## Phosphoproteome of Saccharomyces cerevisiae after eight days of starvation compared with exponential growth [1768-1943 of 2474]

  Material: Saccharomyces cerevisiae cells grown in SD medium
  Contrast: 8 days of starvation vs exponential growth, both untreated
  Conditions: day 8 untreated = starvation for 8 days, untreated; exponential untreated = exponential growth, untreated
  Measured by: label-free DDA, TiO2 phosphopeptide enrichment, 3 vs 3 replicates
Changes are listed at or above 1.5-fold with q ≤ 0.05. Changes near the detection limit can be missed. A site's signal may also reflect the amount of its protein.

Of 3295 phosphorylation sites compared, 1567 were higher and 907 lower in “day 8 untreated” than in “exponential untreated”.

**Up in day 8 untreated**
DAK1 S365 (Dihydroxyacetone kinase 1) [P54838]: 3x, 3/3 agree; VRP1 S519 (Verprolin) [P37370]: 3x, 3/3 agree; PWP2 S232 (Periodic tryptophan protein 2) [P25635]: 3x, 2/2 agree; HHO1 S174 (Histone H1) [P53551]: 3x, 3/3 agree; HSP12 S21 (12 kDa heat shock protein) [P22943]: 3x, 3/3 agree; SSA2 S551 (Heat shock protein SSA2) [P10592]: 3x, 3/3 agree; BEM2 S157 (GTPase-activating protein BEM2/IPL2) [P39960]: 3x, 3/3 agree; PAF1 S147 (RNA polymerase II-associated protein 1) [P38351]: 3x, 3/3 agree; BMH1 S73 (Protein BMH1) [P29311]: 2.9x, 3/3 agree; YLR257W S66 (Uncharacterized protein YLR257W) [Q06146]: 2.9x, 3/3 agree; YNL247W S326 (Cysteine--tRNA ligase) [P53852]: 2.9x, 3/3 agree; CWC22 S540 (Pre-mRNA-splicing factor CWC22) [P53333]: 2.9x, 2/2 agree; PSR1 S110 (Phosphatase PSR1) [Q07800]: 2.9x, 3/3 agree; RMD8 T441 (Sporulation protein RMD8) [P43620]: 2.9x, 3/3 agree; PTK2 S623 (Serine/threonine-protein kinase PTK2/STK2) [P47116]: 2.9x, 3/3 agree; EFT1 S572 (Elongation factor 2) [P32324]: 2.9x, 2/2 agree; YLR419W S9 (Putative ATP-dependent RNA helicase YLR419W) [Q06698]: 2.9x, 3/3 agree; YLR419W T13 (Putative ATP-dependent RNA helicase YLR419W) [Q06698]: 2.9x, 3/3 agree; PEX19 S304 (Peroxisomal membrane protein import receptor PEX19) [Q07418]: 2.9x, 3/3 agree; ASF1 T265 (Histone chaperone ASF1) [P32447]: 2.9x, 3/3 agree; NCB2 S145 (Negative cofactor 2 complex subunit beta) [Q92317]: 2.9x, 3/3 agree; HER1 S280 (HMG2-induced ER-remodeling protein 1) [Q12276]: 2.8x, 3/3 agree; PBS2 S38 (MAP kinase kinase PBS2) [P08018]: 2.8x, 3/3 agree; IVY1 S12 (Protein IVY1) [Q04934]: 2.8x, 3/3 agree; AGE2 S197 (ADP-ribosylation factor GTPase-activating protein effector protein 2) [P40529]: 2.8x, 3/3 agree; GIP2 S194 (GLC7-interacting protein 2) [P40036]: 2.8x, 3/3 agree; COY1 S364 (Protein CASP) [P34237]: 2.8x, 3/3 agree; GLC8 S224 (Protein GLC8) [P41818]: 2.8x, 3/3 agree.
HER1 S277 (HMG2-induced ER-remodeling protein 1) [Q12276]: 2.8x, 3/3 agree; IDS2 S148 (IME2-dependent-signaling protein) [P46958]: 2.8x, 3/3 agree; YNL144C S503 (Uncharacterized protein YNL144C) [P53907]: 2.8x, 3/3 agree; SET2 S8 (Histone-lysine N-methyltransferase, H3 lysine-36 specific) [P46995]: 2.7x, 3/3 agree; GCS1 T170 (ADP-ribosylation factor GTPase-activating protein GCS1) [P35197]: 2.7x, 2/2 agree; BBP1 S112 (Spindle pole component BBP1) [Q12365]: 2.7x, 3/3 agree; SIP1 S331 (SNF1 protein kinase subunit beta-1) [P32578]: 2.7x, 3/3 agree; PKH2 S1009 (Serine/threonine-protein kinase PKH2) [Q12236]: 2.7x, 3/3 agree; LEO1 S358 (RNA polymerase-associated protein LEO1) [P38439]: 2.7x, 3/3 agree; PKC1 S750 (Protein kinase C-like 1) [P24583]: 2.7x, 3/3 agree; SCH9 S288 (Serine/threonine-protein kinase SCH9) [P11792]: 2.7x, 3/3 agree; PSP1 S31 (Protein PSP1) [P50896]: 2.7x, 3/3 agree; KIN2 S151 (Serine/threonine-protein kinase KIN2) [P13186]: 2.7x, 3/3 agree; CYR1 T389 (Adenylate cyclase) [P08678]: 2.7x, 3/3 agree; SPT5 S57 (Transcription elongation factor SPT5) [P27692]: 2.6x, 2/2 agree; RIM11 Y199 (Serine/threonine-protein kinase RIM11/MSD1) [P38615]: 2.6x, 3/3 agree; BCY1 T131 (cAMP-dependent protein kinase regulatory subunit) [P07278]: 2.6x, 3/3 agree; CFD1 S291 (Cytosolic Fe-S cluster assembly factor CFD1) [P40558]: 2.6x, 3/3 agree; RPN8 S319 (26S proteasome regulatory subunit RPN8) [Q08723]: 2.6x, 3/3 agree; RTS1 S236 (Serine/threonine-protein phosphatase 2A 56 kDa regulatory subunit delta isoform) [P38903]: 2.6x, 3/3 agree; SCS2 T204 (Vesicle-associated membrane protein-associated protein SCS2) [P40075]: 2.6x, 3/3 agree; YNL115C S56 (Uncharacterized vacuolar membrane protein YNL115C) [P53925]: 2.6x, 3/3 agree; YBR225W S531 (Uncharacterized protein YBR225W) [P38321]: 2.6x, 3/3 agree; PTK2 S59 (Serine/threonine-protein kinase PTK2/STK2) [P47116]: 2.6x, 3/3 agree; CRN1 S567 (Coronin-like protein) [Q06440]: 2.6x, 3/3 agree; BUG1 S87 (Binder of USO1 and GRH1 protein 1) [Q12191]: 2.6x, 3/3 agree; UME6 S475 (Transcriptional regulatory protein UME6) [P39001]: 2.6x, 3/3 agree; ENT2 T479 (Epsin-2) [Q05785]: 2.6x, 3/3 agree.
GDE1 S256 (Glycerophosphocholine phosphodiesterase GDE1) [Q02979]: 2.6x, 3/3 agree; SEC9 S190 (Protein transport protein SEC9) [P40357]: 2.6x, 3/3 agree; RPC31 S189 (DNA-directed RNA polymerase III subunit RPC7) [P17890]: 2.6x, 3/3 agree.

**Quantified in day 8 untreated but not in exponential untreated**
SWI3 S256 (SWI/SNF complex subunit SWI3) [P32591]: 3/3 replicates; GIS1 S696 (Transcriptional activator/repressor GIS1) [Q03833]: 3/3 replicates; PAB1 S249 (Polyadenylate-binding protein, cytoplasmic and nuclear) [P04147]: 3/3 replicates; TSL1 S253 (Trehalose synthase complex regulatory subunit TSL1) [P38427]: 3/3 replicates; AVL9 S513 (Late secretory pathway protein AVL9) [Q12500]: 3/3 replicates; DUF1 T689 (DUB-associated factor 1) [Q99247]: 3/3 replicates; BIT2 S166 (Probable target of rapamycin complex 2 subunit BIT2) [P38346]: 3/3 replicates; SAM2 T191 (S-adenosylmethionine synthase 2) [P19358]: 3/3 replicates; TDH3 S59 (Glyceraldehyde-3-phosphate dehydrogenase 3) [P00359]: 3/3 replicates; VID30 S453 (GID complex subunit 1) [P53076]: 3/3 replicates; SSZ1 S267 (Ribosome-associated complex subunit SSZ1) [P38788]: 3/3 replicates; RPN1 S16 (26S proteasome regulatory subunit RPN1) [P38764]: 3/3 replicates; LSP1 S30 (Sphingolipid long chain base-responsive protein LSP1) [Q12230]: 3/3 replicates; AKL1 S997 (Serine/threonine-protein kinase AKL1) [P38080]: 3/3 replicates; SSA3 S518 (Heat shock protein SSA3) [P09435]: 3/3 replicates.
AKL1 S953 (Serine/threonine-protein kinase AKL1) [P38080]: 3/3 replicates; ADR1 T188 and/or T193 (Regulatory protein ADR1) [P07248]: 3/3 replicates; ROG3 S475 (Protein ROG3) [P43602]: 3/3 replicates; ENT4 S167 (Epsin-4) [Q07872]: 3/3 replicates; AKL1 T643 (Serine/threonine-protein kinase AKL1) [P38080]: 3/3 replicates; EDE1 S1161 (EH domain-containing and endocytosis protein 1) [P34216]: 3/3 replicates; RIO2 S41 (Serine/threonine-protein kinase RIO2) [P40160]: 3/3 replicates; TRA1 S2055 (SAGA complex/NuA4 acetyltransferase complex subunit TRA1) [P38811]: 3/3 replicates; RPN5 S295 (26S proteasome regulatory subunit RPN5) [Q12250]: 3/3 replicates; NHP6B S89 (Non-histone chromosomal protein 6B) [P11633]: 3/3 replicates; FIP1 S27 (Pre-mRNA polyadenylation factor FIP1) [P45976]: 3/3 replicates; HPC2 T255 (Histone promoter control protein 2) [Q01448]: 3/3 replicates; IST2 T823 (Increased sodium tolerance protein 2) [P38250]: 3/3 replicates; HBT1 S146 (Protein HBT1) [Q07653]: 3/3 replicates; YGR126W S73 and/or S76 (Uncharacterized protein YGR126W) [P53274]: 3/3 replicates.
HBT1 S793 (Protein HBT1) [Q07653]: 3/3 replicates; VPS15 S952 (Serine/threonine-protein kinase VPS15) [P22219]: 3/3 replicates; OM45 T207 (Mitochondrial outer membrane protein OM45) [P16547]: 3/3 replicates; OTU2 S94 (OTU domain-containing protein 2) [P38747]: 3/3 replicates; HSP26 S47 (Heat shock protein 26) [P15992]: 3/3 replicates; EDC3 S97 (Enhancer of mRNA-decapping protein 3) [P39998]: 3/3 replicates; PTP2 S430 (Tyrosine-protein phosphatase 2) [P29461]: 3/3 replicates; FAR8 T132 (Factor arrest protein 8) [Q05040]: 3/3 replicates; ENO1 S251 (Enolase 1) [P00924]: 3/3 replicates; AIM3 S750 (Altered inheritance of mitochondria protein 3) [P38266]: 3/3 replicates; MIG1 T61 (Regulatory protein MIG1) [P27705]: 3/3 replicates; PRP3 T30 (U4/U6 small nuclear ribonucleoprotein PRP3) [Q03338]: 3/3 replicates; MET17 T359 (Homocysteine/cysteine synthase) [P06106]: 3/3 replicates; ROG3 S431 (Protein ROG3) [P43602]: 3/3 replicates; INP52 S1142 (Polyphosphatidylinositol phosphatase INP52) [P50942]: 3/3 replicates.
ESBP6 S637 (Uncharacterized transporter ESBP6) [P53918]: 3/3 replicates; EIS1 S795 (Eisosome protein 1) [Q05050]: 3/3 replicates; PSA1 S349 (Mannose-1-phosphate guanyltransferase) [P41940]: 3/3 replicates; DCC1 S47 (Sister chromatid cohesion protein DCC1) [P25559]: 3/3 replicates; LAM6 S142 (Membrane-anchored lipid-binding protein LAM6) [Q08001]: 3/3 replicates; TPS3 S243 and/or S247 (Trehalose synthase complex regulatory subunit TPS3) [P38426]: 3/3 replicates; MES1 S373 (Methionine--tRNA ligase, cytoplasmic) [P00958]: 3/3 replicates; AFT1 S32 (Iron-regulated transcriptional activator AFT1) [P22149]: 3/3 replicates; AMD1 S140 (AMP deaminase) [P15274]: 3/3 replicates; DGA1 S17 (Diacylglycerol O-acyltransferase 1) [Q08650]: 3/3 replicates; CDC55 S124 (Protein phosphatase PP2A regulatory subunit B) [Q00362]: 3/3 replicates; BNI4 T410 (Protein BNI4) [P53858]: 3/3 replicates; PRP28 S57 (Pre-mRNA-splicing ATP-dependent RNA helicase PRP28) [P23394]: 3/3 replicates.

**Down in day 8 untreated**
JJJ2 S105 (J protein JJJ2) [P46997]: 2.7x, 3/3 agree; TRI1 S225 (Protein TRI1) [Q05024]: 2.7x, 3/3 agree; CBK1 S66 (Serine/threonine-protein kinase CBK1) [P53894]: 2.7x, 3/3 agree; EDC3 S257 (Enhancer of mRNA-decapping protein 3) [P39998]: 2.6x, 2/2 agree; SRC1 S301 (Inner nuclear membrane protein SRC1) [Q03707]: 2.6x, 3/3 agree; MPP10 S177 (U3 small nucleolar RNA-associated protein MPP10) [P47083]: 2.6x, 3/3 agree; CHD1 S1336 (Chromo domain-containing protein 1) [P32657]: 2.6x, 3/3 agree; YCG1 S198 (Condensin complex subunit 3) [Q06680]: 2.6x, 2/2 agree; CNM67 S89 (Chaotic nuclear migration protein 67) [P53865]: 2.6x, 3/3 agree; RRP3 S43 (ATP-dependent rRNA helicase RRP3) [P38712]: 2.6x, 2/2 agree.
SSL1 S7 (General transcription and DNA repair factor IIH subunit SSL1) [Q04673]: 2.6x, 3/3 agree; SDH8 S95 (Succinate dehydrogenase assembly factor 4, mitochondrial) [P38345]: 2.6x, 2/2 agree; BIT61 S139 (Target of rapamycin complex 2 subunit BIT61) [P47041]: 2.6x, 3/3 agree; YBT1 S955 (ATP-dependent bile acid permease) [P32386]: 2.6x, 3/3 agree; ACF4 S71 (Assembly-complementing factor 4) [P47129]: 2.6x, 3/3 agree; LSB3 S397 (LAS seventeen-binding protein 3) [P43603]: 2.6x, 3/3 agree; TRK1 T592 (High-affinity potassium transport protein) [P12685]: 2.6x, 3/3 agree; RIM15 S1048 (Serine/threonine-protein kinase RIM15) [P43565]: 2.6x, 3/3 agree; BOI2 S523 (BEM1-interacting protein 2) [P39969]: 2.6x, 3/3 agree; MNR2 S576 (Manganese resistance protein MNR2) [P35724]: 2.6x, 3/3 agree.
TRM44 S107 (tRNA (uracil-O(2)-)-methyltransferase) [Q02648]: 2.6x, 3/3 agree; RIM11 S5 and/or S8 (Serine/threonine-protein kinase RIM11/MSD1) [P38615]: 2.6x, 3/3 agree; MDS3 S618 and/or S621 (Negative regulator of sporulation MDS3) [P53094]: 2.6x, 3/3 agree; ADH1 S290 (Alcohol dehydrogenase 1) [P00330]: 2.6x, 2/2 agree; BNI1 S311 (Protein BNI1) [P41832]: 2.5x, 3/3 agree; VRP1 S709 (Verprolin) [P37370]: 2.5x, 3/3 agree; ULP2 S788 (Ubiquitin-like-specific protease 2) [P40537]: 2.5x, 3/3 agree; SMY2 T129 (Protein SMY2) [P32909]: 2.5x, 3/3 agree; NOP13 S2 (Nucleolar protein 13) [P53883]: 2.5x, 3/3 agree; ESC1 S442 (Silent chromatin protein ESC1) [Q03661]: 2.5x, 3/3 agree.
ALY2 S1022 (Arrestin-related trafficking adapter 3) [P47029]: 2.5x, 3/3 agree; ALY2 S1023 (Arrestin-related trafficking adapter 3) [P47029]: 2.5x, 3/3 agree; COG3 S515 (Conserved oligomeric Golgi complex subunit 3) [P40094]: 2.5x, 2/2 agree; DNF2 S69 (Phospholipid-transporting ATPase DNF2) [Q12675]: 2.5x, 3/3 agree; PMD1 S1307 (Negative regulator of sporulation PMD1) [P32634]: 2.5x, 2/2 agree; PGM1 S120 (Phosphoglucomutase 1) [P33401]: 2.5x, 3/3 agree; CTK1 S26 (CTD kinase subunit alpha) [Q03957]: 2.5x, 3/3 agree; CDC3 S2 (Cell division control protein 3) [P32457]: 2.5x, 3/3 agree; MLP1 S1242 (Protein MLP1) [Q02455]: 2.5x, 2/2 agree; SIP1 S209 (SNF1 protein kinase subunit beta-1) [P32578]: 2.5x, 3/3 agree.
SEG1 S66 (Eisosome protein SEG1) [Q04279]: 2.5x, 3/3 agree; CBF5 S399 (H/ACA ribonucleoprotein complex subunit CBF5) [P33322]: 2.5x, 2/2 agree; PUF6 S34 (Pumilio homology domain family member 6) [Q04373]: 2.5x, 3/3 agree; ROD1 S138 (Protein ROD1) [Q02805]: 2.5x, 3/3 agree; PBP2 S53 (PAB1-binding protein 2) [P38151]: 2.5x, 3/3 agree; YBT1 S940 (ATP-dependent bile acid permease) [P32386]: 2.5x, 3/3 agree; FRA1 S56 (Putative Xaa-Pro aminopeptidase FRA1) [Q07825]: 2.5x, 3/3 agree; SYG1 S860 (Protein SYG1) [P40528]: 2.5x, 3/3 agree; TSC11 S84 (Target of rapamycin complex 2 subunit TSC11) [P40061]: 2.4x, 2/2 agree; ENT1 S175 and/or T180 (Epsin-1) [Q12518]: 2.4x, 2/2 agree.
SSD1 S492 (Protein SSD1) [P24276]: 2.4x, 3/3 agree; TDA11 S92 (Topoisomerase I damage affected protein 11) [P38854]: 2.4x, 3/3 agree; EDE1 S1100 (EH domain-containing and endocytosis protein 1) [P34216]: 2.4x, 3/3 agree; PIK1 S10 (Phosphatidylinositol 4-kinase PIK1) [P39104]: 2.4x, 3/3 agree; OSH2 S825 (Oxysterol-binding protein homolog 2) [Q12451]: 2.4x, 3/3 agree; BFR2 S379 (Protein BFR2) [Q06631]: 2.4x, 3/3 agree; ENP2 S529 (Ribosome biogenesis protein ENP2) [P48234]: 2.4x, 2/2 agree; YCG1 S981 (Condensin complex subunit 3) [Q06680]: 2.4x, 3/3 agree; NEO1 S102 (Phospholipid-transporting ATPase NEO1) [P40527]: 2.4x, 3/3 agree.